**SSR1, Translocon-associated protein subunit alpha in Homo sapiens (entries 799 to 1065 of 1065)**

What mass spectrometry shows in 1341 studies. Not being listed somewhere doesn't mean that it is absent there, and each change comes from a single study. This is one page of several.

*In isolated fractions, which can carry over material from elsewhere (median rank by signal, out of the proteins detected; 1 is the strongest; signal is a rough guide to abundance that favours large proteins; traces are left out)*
  foreskin fibroblasts, cytoplasm: #470 of 5900 (1 study)
  HEK293T cells, SEC61b-positive ER membrane vesicles: #250 of 1700 (1 study)
  16HBE14o- cells, microvesicles: #390 of 3800 (1 study)
  L363 cells, cell surface: #360 of 3000 (1 study)
  IMR-90 cells, soluble fraction: #560 of 7100 (1 study)
  HEK293T cells, lysosomes: #350 of 2700 (1 study)
  fibroblasts, mitochondria: #330 of 2300 (1 study)
  NGP cells, plasma membrane: #510 of 5500 (1 study)
  foreskin fibroblasts, nucleus: #460 of 4500 (1 study)
  skin, amyloid fibril extract: #300 of 1900 (1 study)
  umbilical vein endothelial cells, mitochondria (Homo sapiens with Acinetobacter baumannii): #350 of 2600 (1 study)
  SK-N-AS cells, plasma membrane: #460 of 4400 (1 study)
  HEK293 cells, mitochondria: #420 of 3400 (5 studies, 81 to 710)
  Kelly cells, plasma membrane: #420 of 3400 (1 study)
  PNT2 cells, membranes: #400 of 3000 (1 study)
  HCT116 cells, mitochondria: #380 of 2700 (1 study)
  THP-1 macrophages, lipid droplets: #290 of 1600 (1 study)
  engineered vascular tissue, soluble extract: #660 of 8100 (1 study)
  HUVEC, extracellular matrix deposit: #310 of 1700 (1 study)
  BV-173 cells, cell surface: #380 of 2500 (1 study)
  NCCIT cells, membranes: #450 of 3400 (1 study)
  NCI-H358 cells in decellularized lung scaffold, extracellular matrix extract (Homo sapiens with Rattus norvegicus): #430 of 3000 (1 study)
  virions (Zaire ebolavirus with Homo sapiens): #460 of 3300 (1 study)
  blood plasma, extracellular vesicles: #330 of 1700 (2 studies, 180 to 490)
  Caco-2 cells, membranes: #410 of 2600 (1 study)
  adipocytes, mitochondria: #360 of 2000 (1 study)
  NB-EBC1 cells, plasma membrane: #590 of 5000 (1 study)
  IMR-5 cells, plasma membrane: #560 of 4500 (1 study)
  HEK293 cells, nucleoplasm: #550 of 4000 (1 study)
  K562 cells, mitochondria soluble fraction: #410 of 2200 (1 study)
  AMO-1 cells, cell surface: #460 of 2600 (3 studies, 140 to 560)
  liver, microsomes: #570 of 3800 (1 study)
  SH-SY5Y cells, plasma membrane: #630 of 4600 (1 study)
  U2OS cells, nucleus: #460 of 2300 (2 studies, 450 to 470)
  HIPEC cells, extracellular vesicles (Homo sapiens with Human betaherpesvirus 5): #460 of 2300 (1 study)
  ARPE-19 cells, late endosomes: #470 of 2400 (1 study)
  HEK293 cells, soluble fraction: #640 of 4300 (1 study)
  HCT116 cells, membranes: #550 of 3100 (2 studies, 540 to 570)
  glomerulus, cellular fraction: #480 of 2300 (1 study)
  NBL-S cells, plasma membrane: #700 of 4800 (1 study)
  U2OS cells, chromatin: #610 of 3600 (2 studies, 460 to 750)
  NLF cells, plasma membrane: #670 of 4300 (1 study)
  RPE1 cells, DNA-protein cross-links: #480 of 2200 (1 study)
  MOLM-13 cells, mitochondria: #470 of 2100 (1 study)
  U2OS cells, mitochondria-enriched membranes: #640 of 3900 (1 study)
  MIA PaCa-2 cells, membranes: #490 of 2300 (1 study)
  SK-N-BE(2)-C cells, plasma membrane: #730 of 4900 (1 study)
  kidney tubulointerstitium, cellular fraction: #470 of 2000 (1 study)
  EBV B lymphoblastoid cells, cell surface: #550 of 2700 (1 study)
  A549 cells, nucleus: #420 of 1500 (1 study)
  Ewing sarcoma xenograft tumors, plasma membrane (Homo sapiens with Mus musculus): #460 of 1800 (1 study)
  ARPE-19 cells, early endosomes: #540 of 2600 (1 study)
  HEK293F cells, nucleus: #780 of 5100 (1 study)
  metastatic melanoma tissue, extracellular vesicles: #860 of 6000 (1 study)
  lung, soluble fraction: #530 of 2300 (1 study)
  neuroblastoma xenograft, plasma membrane: #740 of 4300 (1 study)
  RS4;11 cells, cell surface: #580 of 2600 (1 study)
  U2OS cells, mitochondrial membranes: #710 of 3600 (1 study)
  16HBE14o- cells, microvesicles (Homo sapiens with Mycobacteroides abscessus): #820 of 4500 (1 study)
  K562 cells, mitochondria: #680 of 3100 (1 study)
  N/TERT keratinocytes, cell surface: #650 of 2800 (1 study)
  HIPEC cells, extracellular vesicles: #580 of 2200 (1 study)
  HCT116 cells, nucleus: #730 of 3500 (3 studies, 520 to 940)
  BEL-1 cells, cell surface: #600 of 2300 (1 study)
  plasma cells, cell surface: #730 of 3500 (1 study)
  HEK293F cells, cytoplasm: #940 of 5700 (1 study)
  NCI-H358 tumoroids, extracellular matrix extract: #630 of 2500 (1 study)
  liver, low-speed pellet: #760 of 3600 (1 study)
  TOM-1 cells, cell surface: #620 of 2300 (1 study)
  SEM cells, cell surface: #640 of 2400 (1 study)
  SHEP21N cells, membranes: #740 of 3200 (1 study)
  HAP1 cells, mitochondria: #690 of 2700 (1 study)
  P493-6 cells, membranes: #740 of 2700 (1 study)
  induced pluripotent stem cells, mitochondria-enriched membranes: #820 of 3300 (1 study)
  HEK293T cells, microsomes: #1100 of 6400 (1 study)
  K562 cells, lysosomal insoluble fraction: #860 of 3600 (1 study)
  MDA-MB-231 cells, cytosol: #950 of 4200 (1 study)
  RPE1 cells, chromatin: #1000 of 4600 (1 study)
  colorectal cancer organoids, culture medium: #990 of 3700 (1 study)
  kidney organoids, extracellular matrix: #980 of 3500 (1 study)
  HEK293 cells, Sarkosyl-soluble fraction: #950 of 3300 (1 study)
  MDA-MB-231 cells, nucleus: #1200 of 4600 (1 study)
  kidney organoids, cellular fraction: #1100 of 4100 (1 study)
  HEK293 cells, chromatin: #1200 of 4500 (1 study)
  fibroblasts, organelles: #1500 of 6700 (1 study)
  fibroblasts, organelles (Homo sapiens with Murine respirovirus): #1500 of 6700 (1 study)
  engineered vascular tissue, ECM-enriched extract (guanidine): #1700 of 7800 (1 study)
  naive pluripotent stem cells, chromatin: #1600 of 5600 (1 study)
  LAPC-4 cells, extracellular vesicles: #1700 of 5600 (1 study)
  cerebral cortex, microvessels: #1800 of 6100 (1 study)

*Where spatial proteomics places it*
  endoplasmic reticulum: U2OS cells, Flp-In 293 cells, MRC-5 cells, HFFF2 cells, fibroblasts, HEK293 cells, THP-1 cells, iNeurons, CFBE41o- cells, A549 cells

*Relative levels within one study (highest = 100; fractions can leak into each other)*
  hCMEC/D3 cells crude membranes 100, HBMEC/ciB cells crude membranes 94, hCMEC/D3 cells plasma membrane 60, HBMEC/ciB cells plasma membrane 50
  fractions of HEK293 cells: crude membranes 100, plasma membrane 28, whole 18, cytosol 2
  BT-549 cells 100, HCC1569 cells 86, HCC1187 cells 75, HCC1937 cells 73, down to MCF7 cells 41
  cortical neurons 100, neural progenitor cells 73, induced pluripotent stem cells 50
  hepatocytes 100, Kupffer cells 83, hepatic stellate cells 75, liver sinusoidal endothelial cells 31
  foreskin fibroblasts 100, induced pluripotent stem cells 35, embryoid bodies 27
  foreskin fibroblasts 100, embryonic stem cells 51, embryoid bodies 51
  foreskin fibroblasts 100, embryoid bodies 67, embryonic stem cells 58
  HL-60 cells 100, Mono-Mac-6 cells 79, ME-1 cells 75, MM6 cells 68, down to OCI-AML3 cells 21
  mature scar 100, fibroblastic foci 78, lung alveoli 46
  iPSC-derived endothelial cells 100, HUVEC 61, induced pluripotent stem cells 45
  fractions of trophectoderm stem cells: nanovesicles 100, whole 31, extracellular vesicles 17
  vertebra 100, skull 77, pelvis 38
  stromal vascular fraction 100, white adipose tissue 25, adipocytes 24
  PLC/PRF/5 cells 100, SNU-387 cells 69, Hep3B cells 63, HepG2 cells 51, down to HLF cells 34
  SW1990 cells 100, AsPC-1 cells 88, HPAC cells 44, MIA PaCa-2 cells 42, down to PANC-1 cells 22
  PLC/PRF/5 cells 100, SNU-387 cells 69, Hep3B cells 63, PH5CH-LTm cells 53, down to HLF cells 34
  OVSAHO cells 100, KURAMOCHI cells 100, IGROV1 cells 78, ES-2 cells 67, down to NIH:OVCAR-3 cells 35
  NOMO-1 cells 100, MOLM-16 cells 60, K562 cells 44
  distal colon 100, proximal colon 80, terminal ileum 48
  fractions of HEK293T cells: REEP5-positive ER membrane vesicles 100, microsomes 13, whole 5
  fractions of HEK293T cells: SEC61b-positive ER membrane vesicles 100, microsomes 18, whole 8
  fractions of aorta: anion exchange early peak 100, anion exchange late peak 25, whole extract 3
  fractions of MDA-MB-231 cells: motile vesicles 100, large extracellular vesicles 49, blebbisomes 31, small extracellular vesicles 1

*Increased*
  6 Gy irradiation (48 h) vs untreated, in PBRM1 knockout cells, in human 1BR3-hTERT immortalized fibroblasts: 1.3x (n=2)
  PeS-9 (4 µM, 4 h) vs DMSO vehicle, in human 22Rv1 prostate cancer cells: 1.5x (n=3)
  CR-1-31-B (10 nM, 36 h) vs DMSO, in human A375 melanoma cells: 1.6x (n=4)
  Crohn's disease affected area vs control, in ascending colon biopsies from pediatric patients: 1.6x (n=32)
  osteogenic induction for 14 days vs growth medium (day 0), mock control cells, in human ASC/TERT1 adipose-derived mesenchymal stem cells carrying an empty vector: 1.8x (n=3)
  EBV infection (14 days) vs uninfected, in primary B cells isolated from human peripheral blood and cultured: 1.6x (n=3)
  EBV infection (28 days) vs uninfected, in primary B cells isolated from human peripheral blood and cultured: 1.8x (n=3)
  ARDS vs healthy control, in sorted CD14++CD16- classical blood monocytes of adults: 2.5x (n=4)
  CHIR99021 vs untreated, in concentrated conditioned medium of human bone marrow-derived multipotent stromal cells cultured in serum-free medium: 1.5x (n=4)
  adipogenic differentiation (14 days) vs undifferentiated, in human bone marrow-derived mesenchymal stromal cells expanded in culture: 1.8x (n=5)
  development group (neonates and infants) vs children and adults, in brain microvessels isolated from post-mortem human cortex: 1.7x (n=10)
  5 µM FRB44 vs untreated, in patient-derived GNS166 glioma stem cells cultured as adherent neural stem cell cultures: 2x (n=4)
  5 µM FRB56 vs untreated, in patient-derived GNS166 glioma stem cells cultured as adherent neural stem cell cultures: 1.9x (n=4)
  IFNα2a vs untreated, in USP18 knockout, in human HAP1 cells: quantified only in KO + IFN (n=3)
  E326K GCase overexpression vs empty vector, in human Flp-In T-REx HEK293 cells inducibly expressing V5-FLAG-tagged GCase or empty vector: 1.5x (n=2)
  doxycycline-induced SPG7 E409Q vs uninduced (DMSO), in human HEK cells with inducible His-tagged SPG7: 3.2x (n=5)
  cPDS vs untreated, in human HEK293T cells: 1.5x (n=5)
  day 12 of hepatogenic differentiation vs day 0 undifferentiated, in human induced pluripotent stem cells undergoing hepatogenic differentiation: 2.8x (n=4)
  day 12 of HC3X differentiation vs day 0 undifferentiated, in human induced pluripotent stem cells undergoing hepatogenic differentiation: 3x (n=4)
  day 20 of HC3X differentiation vs day 0 undifferentiated, in human induced pluripotent stem cells undergoing hepatogenic differentiation: 2.9x (n=4)
  venetoclax-azacitidine resistant subline vs parental, in human HL-60 acute myeloid leukemia cells: 1.5x (n=4)
  ATRA (10 µM, 72 h) vs no ATRA, wild type, in human HL-60 cells: quantified only in WT 72 h ATRA (n=2)
  narciclasine (24 h) vs DMSO, in human HMC3 microglial cells: 1.6x (n=3)
  Torin2 (24 h) vs DMSO, in human HMC3 microglial cells: 1.5x (n=3)
  25 µM mitragynine (24 h) vs DMSO vehicle, in human HT-29 colorectal adenocarcinoma cells: 1.6x (n=5)
  replicative senescent vs proliferative, both ATP-supplemented, in NP-40-insoluble fraction of human IMR90 lung fibroblasts: 1.5x (n=4)
  aneurysm tissue without thrombus vs control aorta, in infrarenal abdominal aorta tissue from human adults: 2.1x (n=5)
  iPSC-derived endothelial cells (day 21) vs undifferentiated iPSCs, in human iPSC-derived endothelial cells vs human induced pluripotent stem cells: 2.2x (n=3)
  day 4 of differentiation vs day 0 iPSCs, in human Ff-I01 iPSCs differentiated into hepatocyte-like cells in 2D culture: 6x (n=2)
  day 7 of differentiation vs day 0 iPSCs, in human Ff-I01 iPSCs differentiated into hepatocyte-like cells in 2D culture: 6.6x (n=3)
  day 9 of differentiation vs day 0 iPSCs, in human Ff-I01 iPSCs differentiated into hepatocyte-like cells in 2D culture: 5.2x (n=3)
  day 11 of differentiation vs day 0 iPSCs, in human Ff-I01 iPSCs differentiated into hepatocyte-like cells in 2D culture: 6.5x (n=3); this study has 3 more such comparisons
  CDS2 knockout vs control sgRNA, in human K562 leukemia cells: 1.5x (n=4)
  compound T (48 h) vs DMSO, in human LNCaP cells: 1.6x (n=3)
  lung tumor vs normal tumor-adjacent tissue, in lung tissue of non-small cell lung cancer patients: 1.6x (n=25)
  fibrotic honeycomb airways vs non-fibrotic control airways, in airway cells laser-microdissected from human lung tissue sections: 2.2x (n=6)
  TGF-β1 (10 days) vs untreated, in human MCF10A cells: 1.4x (n=2)
  FGF2 (24 h) vs control, in human MCF-7 breast cancer cells: 2.1x (n=3)
  FGF4 (24 h) vs control, in human MCF-7 breast cancer cells: 1.8x (n=3)
  formalin-fixed paraffin-embedded vs fresh frozen preservation, in WHO grade I meningioma tumour tissue from patients: 1.6x (n=8)
  JWJ-01-306 (5 days) vs DMSO, in human pancreatic ductal adenocarcinoma cells: 1.6x (n=3)
  day 59 duct-like organoids vs day 13 pancreatic progenitors, in pancreatic cells differentiated in vitro from human embryonic stem cell line HUES8: 1.5x (n=3)
  10 µM TBBPA vs DMSO (8 days), in in vitro differentiated human SGBS adipocytes: 1.9x (n=4)
  retinoic acid (7 days) vs vehicle, in human SH-SY5Y neuroblastoma cells: 1.7x (n=3)
  retinoic acid in 10% FBS for 6 days vs undifferentiated, in human SH-SY5Y neuroblastoma cells: 1.7x (n=3)
  retinoic acid then retinoic acid plus TPA in 10% FBS for 6 days vs undifferentiated, in human SH-SY5Y neuroblastoma cells: 1.6x (n=3)
  abrocitinib 4 weeks vs before treatment, lesional skin, in skin tape strips from adults with moderate-to-severe atopic dermatitis, abrocitinib arm: 1.8x (n=11)
  FB23-2 (8 µM, 24 h) vs DMSO, in patient-derived SU-DIPGXIII diffuse midline glioma cells: 1.7x (n=3)
  SW620 vs SW480 cells, in human SW620 colorectal adenocarcinoma cells vs human SW480 colorectal adenocarcinoma cells: 1.5x (n=3)
  Pladienolide B (1.5 nM, 48 h) vs untreated, in human SW620 colorectal adenocarcinoma cells: 1.3x (n=3)
  20 nm ammonium gold nanoparticles (15 µg/mL, 24 h) vs untreated, in undifferentiated human THP-1 monocytic cells: 1.5x (n=3)
  PMA-differentiated M0 macrophages vs undifferentiated THP-1 monocytes, in PMA-differentiated human THP-1 macrophages vs human THP-1 cells: 1.6x (n=3)
  DON vs untreated, in human U937 promonocytic cells: 1.5x (n=3)
  DON plus prostratin vs untreated, in human U937 promonocytic cells: 1.5x (n=3)
  fibroid vs myometrium, in uterine fibroid tissue from women undergoing surgery vs uterine myometrium tissue from women undergoing surgery for uterine fibroids: 1.4x (n=39)
  RAD23B siRNA vs non-targeting control siRNA, in etoposide-induced senescent cells, in human WI-38 fibroblasts made senescent by etoposide treatment: 1.3x (n=4)

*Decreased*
  ITM2B knockdown vs control, in migrasomes purified from human 786-O renal carcinoma cells: 1.7x (n=3)
  gemcitabine (20 nM, 24 h) vs untreated, in human A375 melanoma cells: 1.7x (n=3)
  RTCB knockout vs non-targeting control, both pre-treated with interferon alpha, in human A549 lung adenocarcinoma cells pre-treated with interferon alpha: quantified only in NTC control (n=4)
  EBV infection (2 days) vs uninfected, in primary B cells isolated from human peripheral blood and cultured: 1.4x (n=3)
  day 43 vs day 0 of differentiation, in human cerebral organoids derived from stem cells: 1.6x (n=4)
  day 70 vs day 0 of differentiation, in human cerebral organoids derived from stem cells: 1.8x (n=4)
  day 120 vs day 0 of differentiation, in human cerebral organoids derived from stem cells: 1.8x (n=4)
  L37AY40A mutant anastellin (30 µM, 24 h) vs untreated, in conditioned basal media from primary human coronary artery smooth muscle cells: 4.6x (n=3)
  cortical organoids (IDMA medium) vs undifferentiated iPSCs, in 10-week cortical organoids differentiated from human induced pluripotent stem cells vs human induced pluripotent stem cells (UCLiOO017-A-1 line): 2.2x (n=3)
  14 days of differentiation (PBS) vs undifferentiated, in human neural stem cells differentiated in culture for 14 days vs human neural stem cells in culture: 1.6x (n=3)
  90 days of differentiation vs undifferentiated stem cells, in human neocortex-derived neuroepithelial stem cell cultures: 1.5x (n=3)
  neoplastic parenchyma vs histologically healthy acinar parenchyma, in microdissected parenchymal regions of pancreas from pancreatic ductal adenocarcinoma patients: 3.6x (n=9)
  diclofenac vs DMSO vehicle, in human HepG2 hepatoma cells: 1.7x (n=3)
  Ngn2-induced neurons (18 days) vs hiPSCs, in human hiPSC-derived Ngn2-induced neurons vs human hiPSCs: 1.9x (n=2)
  iPSC 201B7 vs parental dermal fibroblasts, in human induced pluripotent stem cells 201B7 vs human dermal fibroblasts HDF1388 in culture: 2.5x (n=3)
  1000 nM PTN vs untreated, in human iPSC-derived microglia-like cells: 1.8x (n=4)
  RNF19B activation vs non-targeting control, both after CTL019 CAR-T cells, in human JeKo-1 mantle cell lymphoma cells with CRISPR activation: 1.8x (n=3)
  chronic BRAF-inhibitor resistant vs parental, both DMSO-treated, in human K029A melanoma cells: 1.7x (n=3)
  differentiation day 3 (72 h) vs proliferating myoblasts (day -1), in immortalized human KM155C25 skeletal muscle satellite cells: 1.5x (n=3)
  differentiation day 4 (96 h) vs proliferating myoblasts (day -1), in immortalized human KM155C25 skeletal muscle satellite cells: 1.6x (n=3)
  apalutamide-resistant vs parental, in human LNCaP prostate cancer cells grown as 3D organoids in matrix: 1.6x (n=4)
  MDA-MB-231 triple-negative breast cancer cells vs non-tumorigenic MCF-10A cells, in human MDA-MB-231 breast cancer cells vs human MCF-10A breast epithelial cells: 1.6x (n=9)
  CPYPP (10 µM, 24 h) vs untreated, in human MDA-MB-435 cells: 1.6x (n=2)
  day 21 neural stem cells vs day 0 iPSCs, in 3D neural stem cell spheroids derived from human SBAD2 iPSCs by neural induction vs human SBAD2 induced pluripotent stem cells: 1.8x (n=5)
  acinar cell carcinoma vs normal, in formalin-fixed paraffin-embedded pancreas tissue from people: 1.9x (n=9)
  pancreatoblastoma vs normal, in formalin-fixed paraffin-embedded pancreas tissue from people: 3x (n=9)
  pancreatic ductal adenocarcinoma vs normal, in formalin-fixed paraffin-embedded pancreas tissue from people: 5.7x (n=9)
  pancreatoblastoma vs acinar cell carcinoma, in formalin-fixed paraffin-embedded pancreas tissue from people: 1.5x (n=10)
  periprosthetic joint infection vs non-infectious arthroplasty failure, in sonicate fluid from arthroplasty components removed at revision surgery from people: 2x (n=24)
  temozolomide for 6 days vs untreated, in human U251 glioblastoma cells under continuous temozolomide treatment: 4x (n=5)
  temozolomide for 10 days vs untreated, in human U251 glioblastoma cells under continuous temozolomide treatment: 2.4x (n=5)
  reconditioning with whole blood vs decellularized, in tissue-engineered human veins: 1.4x (n=15)

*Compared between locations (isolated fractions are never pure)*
  primary adipocytes vs stromal vascular fraction, in Homo sapiens: 3.5x lower (n=7)
  anion exchange late peak vs protein extract, in guanidine-HCl extracts of thoracic aortic aneurysm tissue from patients: 3.6x higher (n=4)
  anion exchange early peak vs protein extract, in guanidine-HCl extracts of thoracic aortic aneurysm tissue from patients: 27x higher (n=3)
  anion exchange late peak vs early peak, in guanidine-HCl extracts of thoracic aortic aneurysm tissue from patients: 3.4x lower (n=3)
  density fraction 7 (mitochondria-enriched EVs) vs fraction 4 (endo-lysosomal-enriched EVs), in extracellular vesicles isolated by density gradient from postmortem brain tissue of individuals with Alzheimer's disease: 2.8x higher (n=8)
  cancer-associated fibroblasts vs cancer cell lines, in Homo sapiens: 2.4x higher (n=3)
  MAIT cells vs non-MAIT CD3+ T cells, in FACS-sorted T cell populations from peripheral blood of healthy adult volunteers: 1.8x higher (n=3)
  MAIT cells vs non-MAIT CD8+ T cells, in FACS-sorted T cell populations from peripheral blood of healthy adult volunteers: 2x higher (n=3)
  membrane/organelle fraction vs cytosol, resting cells, in Homo sapiens CD4+ T cells: 5.1x higher (n=3)
  isolated cerebral vessels vs bulk cortical tissue, in cortical brain tissue of healthy adult humans: 4.3x higher (n=4)
  embryonic stem cells vs foreskin fibroblasts, in Homo sapiens: 1.9x lower (n=3)
  fibroblasts vs embryonic stem cells, in Homo sapiens: 1.7x higher (n=3)
  fibroblastic focus vs adjacent alveoli, in Homo sapiens: 1.7x higher (n=6)
  fibroblastic foci vs IPF alveoli, in laser-capture microdissected formalin-fixed lung tissue from humans: 1.9x higher (n=12)
  fibroblasts vs iPSCs, in Homo sapiens: 2.9x higher (n=3)
  foreskin fibroblasts vs H9 embryonic stem cells, in Homo sapiens: 1.9x higher (n=3)
  foreskin fibroblasts vs HS980 embryonic stem cells, in Homo sapiens: 1.7x higher (n=3)
  plasma membrane vs crude membrane in HBMEC/ciB cells, in Homo sapiens HBMEC/ciB cells: 1.9x lower (n=3)
  plasma membrane vs crude membrane in hCMEC/D3 cells, in Homo sapiens hCMEC/D3 cells: 1.8x lower (n=3)
  nuclear fraction vs cytoplasmic fraction, in Homo sapiens HEK293F cells: 1.6x higher (n=4)
  microsomes vs cell lysate, in human HEK293T cells expressing cleavable epitope-tagged REEP5: 2.5x higher (n=3)
  microsomes vs cell lysate, in human HEK293T cells expressing cleavable epitope-tagged SEC61b: 2x higher (n=3)
  neurites vs somata, wild-type ZNF804A, in Homo sapiens iPSC-derived cortical neurons: 2.7x lower (n=5)
  KURAMOCHI vs NIHOVCAR3 cells, in Homo sapiens: 2.8x higher (n=6)
  KURAMOCHI vs CAOV3 cells, in Homo sapiens: 1.9x higher (n=6)
  liver sinusoidal endothelial cells vs hepatocytes, in Homo sapiens: 3.2x lower (n=3)
  low-density vs normal-density neutrophils, both from G-CSF-treated donors, in Homo sapiens: 2.8x higher (n=6)
  low-density vs normal-density neutrophils, both after surgery, in Homo sapiens: 30x higher (n=4)
  MoVes vs small EVs, in extracellular vesicles from human MDA-MB-231 breast cancer cells: 84x higher (n=3)
  monocytes vs CD8+ T cells, in Homo sapiens: 1.9x higher (n=4)
  nucleus vs cytosol, in human neural stem cells: 1.6x higher (n=4)
  ductal organoids vs exocrine tissue, in Homo sapiens: 4.1x lower (n=2)
  islets vs exocrine tissue, non-pregnant, in Homo sapiens: 3x lower (n=6)
  stroma vs tumor epithelium, in Homo sapiens: 1.6x lower (n=15)
  PC3 vs 22RV1 cells, both vehicle controls in full medium, in Homo sapiens: 2.2x lower (n=2)
  SCC-25 cells vs HSC-6 cells, in Homo sapiens: 1.6x higher (n=3)
  skull vs pelvis, in Homo sapiens: 2x higher (n=15)
  extruded nanovesicles vs whole cell lysate, in Homo sapiens trophectoderm stem cells: 2.6x higher (n=5)
  extracellular vesicles vs whole cell lysate, in Homo sapiens trophectoderm stem cells: 1.7x lower (n=6)
  whole adipose tissue vs stromal vascular fraction, in Homo sapiens: 2.7x lower (n=7)

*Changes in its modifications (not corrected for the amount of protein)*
  S247 phosphorylation (P43307): vvDD-IL2 vaccinia virus infection vs mock, in human PANC-1 pancreatic carcinoma cells: 2.7x higher (n=4)
  S247 phosphorylation (P43307): copanlisib (24 h) vs vehicle control (24 h), in human pancreatic ductal adenocarcinoma cells: 2.1x lower (n=3)
  S247 phosphorylation (P43307): copanlisib plus subasumstat (24 h) vs vehicle control (24 h), in human pancreatic ductal adenocarcinoma cells: 2.1x lower (n=3)
  S247 phosphorylation (P43307): USP7 inhibitor (2 h) vs untreated, in human retinal pigment epithelial cells: 1.8x higher (n=3)
  S247 phosphorylation (P43307): USP7 inhibitor (4 h) vs untreated, in human retinal pigment epithelial cells: 1.9x higher (n=2)
  S254 phosphorylation (P43307): USP7 inhibitor (2 h) vs untreated, in human retinal pigment epithelial cells: 1.3x lower (n=3)
  S254 phosphorylation (P43307): USP7 inhibitor (4 h) vs untreated, in human retinal pigment epithelial cells: 1.5x lower (n=2)
  S268 phosphorylation (P43307): 10% serum (10 min) vs untreated, in human BT-474 cells: 1.5x lower (n=4)
  S268 phosphorylation (P43307): 10% serum (10 min) vs untreated, in human DLD-1 cells: 3.5x lower (n=4)
  S268 phosphorylation (P43307): 10% serum (10 min) vs untreated, in human HaCaT cells: 4.7x lower (n=4)
  S268 phosphorylation (P43307): USP7 inhibitor (2 h) vs untreated, in human retinal pigment epithelial cells: 1.5x lower (n=3)
  S268 phosphorylation (P43307): USP7 inhibitor (4 h) vs untreated, in human retinal pigment epithelial cells: 1.9x lower (n=2)
  S268 phosphorylation (P43307): DYRK1A(WT)-SFB overexpression vs parental, in human RPE-1 retinal pigment epithelial cells: 1.9x higher (n=4)
  S268 phosphorylation (P43307): kinase-dead DYRK1A(K188R)-SFB vs wild-type DYRK1A-SFB overexpression, in human RPE-1 retinal pigment epithelial cells: 1.9x lower (n=4)
  S268 phosphorylation (P43307): SCF (8 min) vs untreated, in human skin-derived mast cells cultured from skin: 1.9x lower (n=3)
  S268 phosphorylation (P43307): SCF (8 min) vs untreated, in human skin-derived mast cells cultured from foreskin tissue: 1.9x lower (n=3)
  S268 phosphorylation (P43307): lipid-tethered Siglec-9 glycopolypeptide vs vehicle, both with LPS for 5 min, in CMAS knockout THP-1 macrophages stimulated with LPS: 1.5x lower (n=3)
  S281 phosphorylation (P43307): 30 min anti-IgM stimulation vs unstimulated, both with DMSO solvent, in human BL-2 Burkitt lymphoma cells: 3x higher (n=2)
  S281 phosphorylation (P43307): MRTX1257 (24 h) vs DMSO, in human NCI-H358 lung cancer cells: 5x lower (n=4)
  S281 phosphorylation (P43307): PIM3 overexpression vs control, in human liver cancer cells: 2.5x lower (n=3)
  S281 phosphorylation (P43307): MRTX1257 (24 h) vs DMSO, in human MIA PaCa-2 pancreatic cancer cells: 1.9x lower (n=4)
  S281 phosphorylation (P43307): okadaic acid vs untreated, in human retinal pigment epithelial cells: 1.4x higher (n=3)
  S281 phosphorylation (P43307): MRTX1257 (24 h) vs DMSO, in human SW837 colorectal cancer cells: 2.5x lower (n=4)
  T260 phosphorylation (P43307): lipid-tethered Siglec-9 glycopolypeptide vs vehicle, both with LPS for 5 min, in CMAS knockout THP-1 macrophages stimulated with LPS: 1.4x lower (n=3)